Title: Mcur1 – Mitochondrial calcium uniporter regulator 1, Mus musculus [Q9CXD6]

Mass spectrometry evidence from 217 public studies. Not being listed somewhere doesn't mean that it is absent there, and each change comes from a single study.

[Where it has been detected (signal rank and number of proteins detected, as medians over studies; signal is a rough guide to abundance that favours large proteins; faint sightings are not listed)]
cardiomyocytes  no. 860 of 5800 (2 studies, 800 to 920)
kidney tubules  no. 930 of 6100 (2 studies, 920 to 940)
skeletal muscle fibers  no. 540 of 1700 (2 studies, 250 to 820)
heart left ventricle  no. 930 of 3500 (6 studies, 720 to 1200)
gastric epithelial cells  no. 1100 of 4400 (1 study)
heart  no. 1400 of 4200 (26 studies, middle half 1200 to 1800)
left ventricle  no. 1600 of 4800 (5 studies, 1200 to 1800)
brown adipose tissue  no. 1600 of 4500 (10 studies, middle half 1200 to 1700)
diaphragm  no. 1800 of 6100 (1 study)
left atrium  no. 1700 of 5300 (2 studies, 1400 to 2000)
cortical GFP-negative cells  no. 1600 of 4700 (1 study)
adipose tissue  no. 2000 of 6500 (1 study)
kidney  no. 1800 of 5200 (22 studies, middle half 1500 to 2200)
subcutaneous adipose tissue  no. 2300 of 8700 (1 study)
right atrium  no. 1900 of 5500 (2 studies, 1700 to 2000)
visceral adipose tissue  no. 2500 of 8700 (1 study)
right ventricle  no. 1900 of 4900 (3 studies, 1100 to 1900)
hepatocytes  no. 2400 of 7600 (3 studies, 1700 to 3100)
heart infarct border zone  no. 1500 of 2900 (1 study)
microglia  no. 2200 of 6100 (8 studies, middle half 2000 to 2500)
epididymal white adipose tissue  no. 2000 of 4800 (3 studies, 1900 to 3900)
splenic red pulp macrophages  no. 2400 of 6400 (1 study)
podocytes  no. 1800 of 3500 (1 study)
mesangial cells  no. 1800 of 3500 (1 study)
CD4+ T cells  no. 2600 of 7100 (3 studies, 1100 to 4400)
peritoneal mast cells  no. 2200 of 4700 (1 study)
soleus muscle  no. 2200 of 4900 (4 studies, 1600 to 2500)
cultured microglia  no. 2700 of 7000 (1 study)
glomerular endothelial cells  no. 2100 of 4000 (1 study)
MIN6 cells  no. 3000 of 8300 (1 study)
glomerulus  no. 2200 of 4200 (3 studies, 1300 to 3500)
colon (Mus musculus with Citrobacter rodentium)  no. 2400 of 4700 (1 study)
C2C12 myotubes  no. 2100 of 3600 (1 study)
spinal cord macrophages  no. 3200 of 8400 (1 study)
colon epithelial cells  no. 2900 of 6800 (3 studies, 2300 to 3600)
B16-F10 cells  no. 3100 of 7400 (1 study)
skeletal muscle  no. 2800 of 6100 (2 studies, 1700 to 3900)
peritoneal macrophages  no. 3000 of 6800 (1 study)
hippocampus  no. 3000 of 6600 (6 studies, 2100 to 5600)
brain endothelial cells  no. 2800 of 5500 (3 studies, 1600 to 2800)
peritoneal exudate cells  no. 2600 of 4700 (1 study)
brain  no. 3400 of 7300 (6 studies, 1500 to 4800)
gastrocnemius muscle  no. 2600 of 4300 (2 studies, 2200 to 3000)
B cells  no. 3100 of 6000 (3 studies, 1900 to 3300)
liver-recruited macrophages  no. 2700 of 4600 (1 study)
glomeruli  no. 4000 of 9700 (1 study)
bone marrow-derived macrophages  no. 2800 of 4900 (2 studies, 1700 to 3900)
liver  no. 3200 of 6400 (27 studies, middle half 2600 to 4200)
alveolar macrophages  no. 2600 of 4000 (1 study)
gonadal adipose tissue  no. 3300 of 6400 (1 study)
pancreas  no. 3700 of 7900 (1 study)
thoracic aorta  no. 3700 of 7900 (1 study)
hematopoietic progenitor cells  no. 3400 of 6600 (1 study)
astrocytes  no. 3500 of 6800 (2 studies, 2100 to 4900)
stomach  no. 3700 of 7400 (2 studies, 3400 to 4100)
small intestine epithelium  no. 3000 of 4900 (1 study)
lung  no. 3500 of 6300 (7 studies, 1200 to 6100)
embryonic fibroblasts  no. 3900 of 7700 (3 studies, 3800 to 4900)
striatum  no. 3900 of 7700 (2 studies, 3600 to 4100)
lymph node T cells  no. 3800 of 7000 (1 study)
pancreatic islets  no. 4300 of 8400 (3 studies, 3700 to 4900)
small intestine  no. 3600 of 6000 (2 studies, 2500 to 4800)
spleen  no. 3700 of 6100 (2 studies, 2400 to 5000)
primary neurons  no. 4600 of 9200 (1 study)
sciatic nerve  no. 4000 of 6800 (2 studies, 4000 to 4100)
subcutaneous white adipose tissue  no. 3900 of 6100 (3 studies, 3300 to 4100)
preosteoclasts  no. 3700 of 5600 (1 study)
mini-oocytes  no. 3900 of 6000 (1 study)
ovary  no. 3900 of 5900 (1 study)
cerebral cortex  no. 4500 of 7800 (2 studies)
large intestine  no. 4400 of 7300 (1 study)
NIH-3T3 cells  no. 4300 of 6800 (1 study)
C2C12 cells  no. 4500 of 7200 (1 study)
kidney glomerulus  no. 5000 of 8800 (1 study)
jejunum  no. 4700 of 7600 (2 studies, 3200 to 6200)
intestinal epithelial cells  no. 4600 of 7300 (1 study)
lung fibroblasts  no. 4500 of 7100 (1 study)
Th17 cells  no. 4200 of 6000 (1 study)
ML-1 cells  no. 4500 of 7000 (1 study)
thalamus  no. 5200 of 8800 (1 study)
fibroblasts  no. 5000 of 7900 (1 study)
forebrain  no. 4900 of 7600 (1 study)
cortex  no. 4600 of 6700 (1 study)
CD8+ T cells  no. 5000 of 7700 (3 studies, 4800 to 5200)
gonadal white adipocytes  no. 5200 of 7600 (1 study)
dorsal root ganglion  no. 5600 of 8800 (2 studies, 5200 to 5900)
mammary xenograft tumor (Homo sapiens with Mus musculus)  no. 5400 of 8100 (1 study)
BV-2 cells  no. 5400 of 8100 (1 study)
colon  no. 5800 of 9400 (2 studies, 5600 to 6000)

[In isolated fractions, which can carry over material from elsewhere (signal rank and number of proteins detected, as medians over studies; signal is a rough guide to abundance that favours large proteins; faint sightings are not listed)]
brown adipose tissue, mitochondria  no. 380 of 4300 (1 study)
kidney, integral membranes  no. 450 of 1700 (1 study)
heart, decellularized extracellular matrix  no. 570 of 2600 (1 study)
heart, mitochondria  no. 520 of 2000 (3 studies, 320 to 570)
brown adipocytes, mitochondria  no. 680 of 3200 (1 study)
heart, membranes  no. 890 of 3800 (2 studies, 660 to 1100)

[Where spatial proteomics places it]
mitochondrion  cortical neurons, liver

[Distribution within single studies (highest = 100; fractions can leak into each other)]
liver mitochondria 100, brown adipose tissue mitochondria 62, kidney mitochondria 56, heart mitochondria 43
right ventricle 100, left ventricle 57, left atrium 34, right atrium 33
kidney 100, lung 33, spleen 9
microglia 100, cultured microglia 51, BV-2 cells 8
kidney 100, liver 33, brain 23
heart 100, kidney 93, small intestine 72, subcutaneous white adipose tissue 50, down to brain 23

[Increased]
activated vs naive, in primary B cells from mouse lymph nodes: 1.6× (n=3)
CD3/CD28 activation for 24 h vs non-stimulated, empty vector, in primary CD4+ T cells from mice transduced with an empty vector: 2× (n=4)
CD3/CD28 activation for 48 h vs non-stimulated, empty vector, in primary CD4+ T cells from mice transduced with an empty vector: 2× (n=4)
CYLD-deficient vs wild-type, day 3 of reprogramming, in mouse embryonic fibroblasts and early iPSC colonies during reprogramming with Yamanaka factors: 1.5× (n=3)
CYLD-deficient vs wild-type, day 4 of reprogramming, in mouse embryonic fibroblasts and early iPSC colonies during reprogramming with Yamanaka factors: 1.7× (n=3)
day 3 vs day 0 of reprogramming, CYLD-deficient, in mouse embryonic fibroblasts and early iPSC colonies during reprogramming with Yamanaka factors: 1.7× (n=3)
Ssbp1 knockout vs control, in ultrapure mitochondria isolated from hearts of 17-week-old mice: 1.4× (n=5)
Mterf4 knockout vs control, in Percoll-purified mitochondria from hearts of mice: 1.6× (n=4)
4 weeks vs 1 week of age, in kidney of C57BL/6J mice: 2.4× (n=10)
IMT vs vehicle, both on a chow diet, in ultrapure mitochondria isolated from liver of adult male C57BL/6N mice on a chow diet: 2.3× (n=3)
liver-specific Lonp1 knockout vs wild type, in liver of mice: 2.2× (n=3)
hepatocyte-specific Atg7 knockout vs control, in cytoplasmic fraction of livers from 3-month-old C57BL/6 mice: 2.1×
zygotene vs leptotene spermatocytes, in sorted male germ cells from mouse testis: quantified only in Zygotene (n=3)
glutamatergic neuron-specific Fbxo7 knockout vs wild type, in synaptic membrane fraction from striatum of mice: 1.9× (n=3)
cold (5 °C) vs thermoneutral (30 °C), 3 weeks, in subcutaneous white adipose tissue of male C57BL/6J mice: 1.7× (n=5)

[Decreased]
TLR9 ligand added vs none, in wild-type B cells stimulated with anti-IgM and anti-CD40, in splenic CD23+ B cells from mice, purified and stimulated in vitro: 1.4× (n=4)
TLR9 ligand added vs none, in Rock1 knockout B cells stimulated with anti-IgM and anti-CD40, in splenic CD23+ B cells from mice, purified and stimulated in vitro: 1.4× (n=4)
anti-CD40 + IL-4 (40 h) vs naive, in B cells purified from lymph nodes of adult C57BL/6 mice: 1.7× (n=3)
wild-type C. rodentium-attached cells (6 dpi) vs uninfected, in EpCAM+ colonic epithelial cells sorted from distal colon of C57BL/6 mice: 2.3× (n=3)
CRM12 C. rodentium-attached cells (6 dpi) vs uninfected, in EpCAM+ colonic epithelial cells sorted from distal colon of C57BL/6 mice: 1.8× (n=3)
heterozygous Chchd10 mutant knock-in vs wild type, in heart tissue of mice: 1.6× (n=4)
AAV wild-type Rbm20 vs PBS, in wild-type mice, in hearts of mice: 1.4× (n=4)
Rbm20-R636Q homozygous (DCM) vs wild type, both given PBS, in hearts of mice: 1.4× (n=4)
Rbm20 P635L knock-in vs wild type, in NP-40 soluble fraction of left ventricles of 14-17 week old mice: 1.6× (n=6)
Rbm20 R636Q knock-in vs wild type, in NP-40 soluble fraction of left ventricles of 14-17 week old mice: 1.8× (n=6)
wild-type Citrobacter rodentium infection vs uninfected, in intestinal epithelial cells isolated from the colon of mice: 1.3× (n=2)
Pkp2 conditional knockout vs control, in right ventricle of mice: 1.5× (n=5)

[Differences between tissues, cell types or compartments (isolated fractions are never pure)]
isolated brain endothelial cells vs full brain tissue, in Mus musculus: 4.8× higher (n=4)
kidney vs liver, in Mus musculus mitochondria: 1.7× lower (n=5)
kidney vs brain, in Mus musculus: 4.2× higher (n=2)
kidney vs liver, ZT7, in Mus musculus nuclear extract: 3.7× higher (n=3)
kidney vs liver, ZT10, in Mus musculus nuclear extract: 4.9× higher (n=3)
liver vs heart, in Mus musculus mitochondria: 2.4× higher (n=5)
liver vs brain, in Mus musculus: 1.4× higher (n=2)
lung vs kidney, in Mus musculus: 3.1× lower (n=3)
sorted mast cells vs total peritoneal exudate cells, in Mus musculus: 1.8× higher (n=6)
right atrium vs right ventricle, in heart tissue of mice: 3× lower (n=3)
thymus vs spleen, in Mus musculus: quantified only in spleen (n=3)